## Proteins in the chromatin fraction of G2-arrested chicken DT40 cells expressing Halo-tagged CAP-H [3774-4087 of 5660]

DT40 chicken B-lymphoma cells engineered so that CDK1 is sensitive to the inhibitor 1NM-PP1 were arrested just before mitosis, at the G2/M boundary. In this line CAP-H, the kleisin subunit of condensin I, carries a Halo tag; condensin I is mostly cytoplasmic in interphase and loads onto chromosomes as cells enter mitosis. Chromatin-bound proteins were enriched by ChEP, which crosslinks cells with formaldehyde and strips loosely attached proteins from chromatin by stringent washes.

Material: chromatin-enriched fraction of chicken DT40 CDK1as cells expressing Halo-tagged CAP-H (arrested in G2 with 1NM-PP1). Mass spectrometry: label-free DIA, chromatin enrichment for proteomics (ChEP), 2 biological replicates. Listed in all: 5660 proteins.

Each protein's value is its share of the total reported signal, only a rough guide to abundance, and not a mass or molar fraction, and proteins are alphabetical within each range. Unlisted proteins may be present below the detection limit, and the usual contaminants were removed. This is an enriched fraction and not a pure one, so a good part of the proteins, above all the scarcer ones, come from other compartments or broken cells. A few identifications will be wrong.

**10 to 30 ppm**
symbol	protein
A0A8V0WZV8	Abhydrolase domain containing 16A, phospholipase
A0A8V0WZX0	RNA helicase
A0A8V0X2Z8	SERTA domain-containing protein
A0A8V0X4V2	Translation elongation factor IF5A C-terminal domain-containing protein
A0A8V0XFG4	KASH domain-containing protein
A0A8V0YXK2	IkappaB kinase
A0A8V0Z7A5	Protein FAM136A
ABAT	4-aminobutyrate aminotransferase, mitochondrial
ABCA2	ATP binding cassette subfamily A member 2
ABCD3	ATP binding cassette subfamily D member 3
ABITRAM	Protein Abitram
ACY1	N-acyl-aliphatic-L-amino acid amidohydrolase
ACYP1	Acylphosphatase-1
ADARB1	Adenosine deaminase, RNA specific B1
ADNP2	ADNP homeobox 2
ADPRH	ADP-ribosylarginine hydrolase
ADPRHL2	ADP-ribosylhydrolase ARH3
AGPAT2	1-acyl-sn-glycerol-3-phosphate acyltransferase
AHDC1	AT-hook DNA binding motif containing 1
ALG1	Glycosyl transferase family 1 domain-containing protein
ALG2	Alpha-1,3/1,6-mannosyltransferase ALG2
ALKBH2	AlkB homolog 2, alpha-ketoglutarate dependent dioxygenase
ALKBH3	AlkB homolog 3, alpha-ketoglutaratedependent dioxygenase
AMPD2	AMP deaminase
ANKRD12	Ankyrin repeat domain 12
ANKRD27	Ankyrin repeat domain 27
ANKRD39	Ankyrin repeat domain 39
AP3S1	Adaptor related protein complex 3 sigma 1 subunit
AP4B1	AP complex subunit beta
APAF1	Apoptotic protease-activating factor 1
APBB1IP	Amyloid beta A4 precursor protein-binding family B member 1-interacting protein
APOB	Apolipoprotein B
APPBP2	Amyloid beta protein binding protein 2
APTX	Aprataxin
ARFGEF1	ADP ribosylation factor guanine nucleotide exchange factor 1
ARHGAP18	Rho GTPase activating protein 18
ARHGAP5	Rho GTPase activating protein 5
ASMTL	Acetylserotonin O-methyltransferase like
ATE1	Arginyl-tRNA--protein transferase 1
ATP2B4	Calcium-transporting ATPase
ATP5C1	ATP synthase subunit gamma
BLOC1S2	Biosis of lysosomal organelles complex 1 subunit 2
BOK	Bcl-2-related ovarian killer protein
BTBD9	BTB/POZ domain-containing protein 9
C11orf58	Small acidic protein
C17orf75	Chromosome 17 open reading frame 75
C1orf50	Chromosome 1 open reading frame 50
CAPN15	Calpain 15
CASP9	Caspase 9
CBWD1	COBW domain containing 1
CCDC14	Coiled-coil domain containing 14
CCDC58	Protein MIX23
CDAN1	Codanin-1 C-terminal domain-containing protein
CDC123	Cell division cycle protein 123 homolog
CDC16	Cell division cycle 16
CDK14	Cyclin-dependent kinase 14
CDK17	Cyclin dependent kinase 17
CDK19	cyclin-dependent kinase
CDK2AP2	Cyclin-dependent kinase 2-associated protein
CDKN2C	Cyclin dependent kinase inhibitor 2C
CENPM	Centromere protein M
CEP120	Centrosomal protein 120
CEP128	Centrosomal protein 128
CEP83	Centrosomal protein 83
CETN2	Centrin 2
CHD5	DNA helicase
CHN1	Chimerin 1
CNOT2	CCR4-NOT transcription complex subunit 2
CNOT7	CCR4-NOT transcription complex subunit 7
COG6	Conserved oligomeric Golgi complex subunit 6
COL1A1	Collagen alpha-1(I) chain
COMMD2	COMM domain containing 2
CRBN	Protein cereblon
cRhoB	GTP-binding protein
CRYBG3	ADP ribosylation factor like GTPase 6
CTH	Cystathionine gamma-lyase
CTNNA1	Catenin alpha 1
CYB5R4	Cytochrome b5 reductase 4
DAAM1	Dishevelled associated activator of morphosis 1
DCAF10	DDB1- and CUL4-associated factor 10
DCAF15	DDB1 and CUL4 associated factor 15
DCK2	Deoxycytidine kinase 2
DEAF1	DEAF1, transcription factor
DECR2	Peroxisomal 2,4-dienoyl-CoA reductase [(3E)-enoyl-CoA-producing]
DEDD	DED domain-containing protein
DEPTOR	DEP domain containing MTOR-interacting protein
DGUOK	Deoxyguanosine kinase
DLG3	Discs large MAGUK scaffold protein 3
DNAJB4	DnaJ heat shock protein family (Hsp40) member B4
DPH5	diphthine methyl ester synthase
DSCR3	VPS26 endosomal protein sorting factor C
DUSP10	protein-serine/threonine phosphatase
DUSP23	Dual specificity phosphatase 23
E1C7V7	Uncharacterized protein
EAF1	ELL associated factor 1
EFHD1	EF-hand domain family member D1
EI24	EI24, autophagy associated transmembrane protein
ELOVL1	Elongation of very long chain fatty acids protein 1
EMC8	ER membrane protein complex subunit 8
EPB41	Protein 4.1
EPHX1L	Epoxide hydrolase 1
ERCC5	ERCC excision repair 5, endonuclease
ERCC6	ERCC excision repair 6, chromatin remodeling factor
ERCC8	ERCC excision repair 8, CSA ubiquitin ligase complex subunit
F13A1	Coagulation factor XIII A chain
FAM8A1	Family with sequence similarity 8 member A1
FBXL8	F-box and leucine rich repeat protein 8
FBXO7	F-box protein 7
FHAD1	Forkhead associated phosphopeptide binding domain 1
FNTA	Protein farnesyltransferase/geranylgeranyltransferase type-1 subunit alpha
FOXN3	Forkhead box protein N3
FPGS	tetrahydrofolate synthase
FRY	FRY microtubule binding protein
FSBP	Fibrinogen silencer binding protein
FUNDC2	FUN14 domain-containing protein 2
GADD45GIP1	Large ribosomal subunit protein mL64
GAK	Cyclin G associated kinase
GDPD1	Nonsense-mediated mRNA decay factor SMG8
GGA1	Golgi associated, gamma adaptin ear containing, ARF binding protein 1
GLRX5	Glutaredoxin 5
GOPC	Golgi associated PDZ and coiled-coil motif containing
GRPEL1	GrpE protein homolog
GSDMA	Gasdermin A
GSS	Glutathione synthetase
GSTM2	Glutathione S-transferase 2
HAUS1	HAUS augmin like complex subunit 1
HAUS6	HAUS augmin like complex subunit 6
HAUS8	HAUS augmin like complex subunit 8
HDHD3	Delta-aminolevulinic acid dehydratase
HECTD3	HECT domain E3 ubiquitin protein ligase 3
HERC1	HECT and RLD domain containing E3 ubiquitin protein ligase family member 1
HSD17B13	Estradiol 17-beta-dehydrogenase 11
HSD17B4	17-beta-hydroxysteroid dehydrogenase type IV
IBA57	IBA57 homolog, iron-sulfur cluster assembly
IMPAD1	inositol-phosphate phosphatase
ING3	Inhibitor of growth protein 3
INPPL1	phosphatidylinositol-3,4,5-trisphosphate 5-phosphatase
IRF2	Interferon regulatory factor 2
JAGN1	Protein jagunal homolog 1
JMY	Junction mediating and regulatory protein, p53 cofactor
KAT6B	histone acetyltransferase
KCTD10	Potassium channel tetramerization domain containing 10
KIF13B	Kinesin family member 13B
KIF5C	Kinesin-like protein
KMT2E	Lysine methyltransferase 2E (inactive)
KRT75L2	IF rod domain-containing protein
LCMT2	tRNA wybutosine-synthesizing protein 4
LEPR	Leptin receptor
LOC100859645	glutathione transferase
LOC101748630	C2H2-type domain-containing protein
LOC101751887	Uncharacterized protein
LOC107050995	Neuralized E3 ubiquitin protein ligase 4
LOC107051391	Fission, mitochondrial 1
LOC107052389	Small EDRK-rich factor 1B
LOC107056275	F-box domain-containing protein
LOC112532140	Gag polyprotein
LOC112533198	RanBD1 domain-containing protein
LOC121107538	Large ribosomal subunit protein bL9m
LOC121108647	Inositol polyphosphate phosphatase like 1
LOC422151	Fibronectin type-III domain-containing protein
LOC425607	procollagen galactosyltransferase
LRRC42	Leucine-rich repeat-containing protein 42
LRRC8D	Leucine rich repeat containing 8 VRAC subunit D
LRRCC1	Leucine rich repeat and coiled-coil centrosomal protein 1
LRSAM1	Leucine rich repeat and sterile alpha motif containing 1
LSM7	LSM7 homolog, U6 small nuclear RNA and mRNA degradation associated
MACROD2	Macro domain-containing protein
MAP2K1	Dual specificity mitogen-activated protein kinase kinase 1
MAP3K7	Mitogen-activated protein kinase kinase kinase 7
MED7	Mediator of RNA polymerase II transcription subunit 7
mesd	LRP chaperone MESD
METTL4	Methyltransferase 4, N6-adenosine
MIEN1	Migration and invasion enhancer 1
MIIP	Migration and invasion inhibitory protein
MKRN2	E3 ubiquitin-protein ligase makorin-2
MKRN4P	RING-type E3 ubiquitin transferase
MRPL14	Large ribosomal subunit protein uL14m
MRPL18	Mitochondrial ribosomal protein L18
MRPL2	Large ribosomal subunit protein uL2
MRPL39	Mitochondrial ribosomal protein L39
MRPL44	Large ribosomal subunit protein mL44
MRPL53	Large ribosomal subunit protein mL53
MRPS16	Small ribosomal subunit protein bS16m
MRPS26	Small ribosomal subunit protein mS26
MTR	Methionine synthase
MURC	Muscle-restricted coiled-coil protein
MYO1C	Myosin IC
N4BP3	NEDD4 binding protein 3
NAB1	NGFI-A binding protein 1
NADK	NAD(+) kinase
NBN	Nibrin
NDUFA10	NADH dehydrogenase [ubiquinone] 1 alpha subcomplex subunit 10, mitochondrial
NDUFB10	NADH dehydrogenase [ubiquinone] 1 beta subcomplex subunit 10
NEDD4	HECT-type E3 ubiquitin transferase
NFATC3	Nuclear factor of activated T cells 3
NFKB1	Nuclear factor NF-kappa-B p105 subunit
NFKB2	Nuclear factor kappa B subunit 2
NFYA	Nuclear transcription factor Y subunit
NTPCR	Nucleoside-triphosphatase, cancer-related
NUDT12	NAD-capped RNA hydrolase NUDT12
NUDT4	diphosphoinositol-polyphosphate diphosphatase
OPA1	Dynamin-like 120 kDa protein, mitochondrial
OSBPL9	Oxysterol-binding protein
PANK4	4'-phosphopantetheine phosphatase
PARP4	Poly [ADP-ribose] polymerase
PATZ1	POZ/BTB and AT hook containing zinc finger 1
PBXIP1	PBX homeobox interacting protein 1
PDE12	Phosphodiesterase 12
PDRG1	p53 and DNA damage-regulated protein 1
PIP4K2B	Phosphatidylinositol-5-phosphate 4-kinase type 2 beta
PLEKHA1	Pleckstrin homology domain containing A1
PLIN2	Perilipin
PLOD1	Procollagen-lysine,2-oxoglutarate 5-dioxygenase 1
POU3F4	POU domain protein
PPP1R19L	Protein phosphatase 1 regulatory subunit 9 like
PROSC	Pyridoxal phosphate homeostasis protein
PTCD3	Small ribosomal subunit protein mS39
PTGR1	Prostaglandin reductase 1
PTPRF	protein-tyrosine-phosphatase
PTRH2	peptidyl-tRNA hydrolase
RAB22A	RAB22A, member RAS onco family
RAB35	RAB35, member RAS onco family
RAB3GAP1	Rab3 GTPase-activating protein catalytic subunit
RAB3GAP2	RAB3 GTPase activating non-catalytic protein subunit 2
RABGGTB	Geranylgeranyl transferase type-2 subunit beta
RAF1	RAF proto-oncogene serine/threonine-protein kinase
RBM48	RNA-binding protein 48
REEP5	Receptor expression-enhancing protein
REST	RE1 silencing transcription factor
RIDA	Reactive intermediate imine deaminase A homolog
RNF168	RING-type E3 ubiquitin transferase
RPAP1	RNA polymerase II associated protein 1
RRAGC	Ras-related GTP-binding protein
RWDD4	RWD domain containing 4
SCMH1	Scm polycomb group protein homolog 1
SCRIB	Scribble planar cell polarity protein
SELENOOL	Selenoprotein O
SETD3	Actin-histidine N-methyltransferase
SFRP1	Secreted frizzled-related protein 1
SGPL1	sphinganine-1-phosphate aldolase
SGTB	Small glutamine rich tetratricopeptide repeat containing beta
SIAH1	E3 ubiquitin-protein ligase
SIPA1	Signal-induced proliferation-associated 1
SKIL	SKI like proto-onco
SLC12A4	Solute carrier family 12 member 4
SLC38A10	Solute carrier family 38 member 10
SLC6A6	Transporter
SMAP1	Small ArfGAP 1
SMYD2	[histone H3]-lysine(4) N-trimethyltransferase
SMYD4	Protein-lysine N-methyltransferase SMYD4
SNX11	Sorting nexin 11
SPG21	Maspardin
SQRDL	Sulfide quinone reductase-like (yeast)
SREBF2	Sterol regulatory element-binding protein 2
SSH1	protein-serine/threonine phosphatase
STAT1	Signal transducer and activator of transcription
STK11IP	Serine/threonine-protein kinase 11-interacting protein
STX2	Syntaxin 2
SYNE2	Spectrin repeat containing nuclear envelope protein 2
TAF13	Transcription initiation factor TFIID subunit 13
TAF4B	TATA-box binding protein associated factor 4b
TANC1	Tetratricopeptide repeat, ankyrin repeat and coiled-coil containing 1
TANGO2	Transport and golgi organization 2 homolog
TCEANC2	Transcription elongation factor A N-terminal and central domain-containing protein 2
TLK1	Tousled like kinase 1
TLN2	Talin 2
TMED8	Transmembrane p24 trafficking protein family member 8
TMEM11	Transmembrane protein 11, mitochondrial
TMEM64	Transmembrane protein 64
TOMM70	Translocase of outer mitochondrial membrane 70
TOP3A	DNA topoisomerase
TPM4	Tropomyosin alpha-4 chain
TRAF4	TNF receptor associated factor 4
TRAF7	TNF receptor associated factor 7
TRAPPC8	Trafficking protein particle complex subunit 8
TRERF1	Transcriptional regulating factor 1
TRIM35	Tripartite motif containing 35
TRMT12	tRNA wybutosine-synthesizing protein 2 homolog
TRMT13	tRNA:m(4)X modification enzyme TRM13
TRPS1	Transcriptional repressor GATA binding 1
TSR3	18S rRNA aminocarboxypropyltransferase
TWNK	Twinkle mtDNA helicase
UBA5	Ubiquitin-like modifier-activating enzyme 5
UBAC1	Ubiquitin-associated domain-containing protein 1
UBE2J2	E2 ubiquitin-conjugating enzyme
UBOX5	U-box domain containing 5
UPF2	UPF2 regulator of nonsense mediated mRNA decay
USB1	U6 snRNA phosphodiesterase
USF3	Upstream transcription factor family member 3
USP16	Ubiquitin carboxyl-terminal hydrolase 16
USP42	Ubiquitin specific peptidase 42
VAPB	VAMP associated protein B and C
VKORC1	vitamin-K-epoxide reductase (warfarin-sensitive)
VWA8	von Willebrand factor A domain containing 8
WASHC4	WASH complex subunit 4
WASHC5	WASH complex subunit 5
WBP2NL	WBP2 N-terminal like
WDSUB1	WD repeat, SAM and U-box domain-containing protein 1
WIPI2	WD repeat domain phosphoinositide-interacting protein 2
WNK1	non-specific serine/threonine protein kinase
WWP1	E3 ubiquitin-protein ligase
XRCC4	X-ray repair cross complementing 4
YARS2	Tyrosine--tRNA ligase
YPEL5	Protein yippee-like
ZBED4	Zinc finger BED-type containing 4
ZBTB14	Zinc finger and BTB domain-containing protein 14
ZCRB1	Zinc finger CCHC-type and RNA-binding motif-containing protein 1
ZDHHC13	Palmitoyltransferase
ZFAND3	Zinc finger AN1-type containing 3
ZFAND6	AN1-type zinc finger protein 6
ZFP511	Zinc finger protein 511
ZMAT5	Zinc finger matrin-type 5
ZMYM3	Zinc finger MYM-type containing 3
ZNF711	Zinc finger protein 711